Protein disulfide-isomerase (PDI) in Chlamydomonas reinhardtii

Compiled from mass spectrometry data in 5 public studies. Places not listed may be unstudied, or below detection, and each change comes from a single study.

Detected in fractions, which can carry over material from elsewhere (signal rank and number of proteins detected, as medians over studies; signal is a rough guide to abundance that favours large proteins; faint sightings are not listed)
- cultured cells, membranes; no. 68 of 1800 (1 study)
- cultured cells, culture medium; no. 44 of 690 (1 study)
- cultured cells, thylakoids; no. 140 of 2200 (1 study)
- cultured cells, extracellular vesicles; no. 180 of 1400 (1 study)
- cultured cells, mitochondria; no. 120 of 600 (1 study)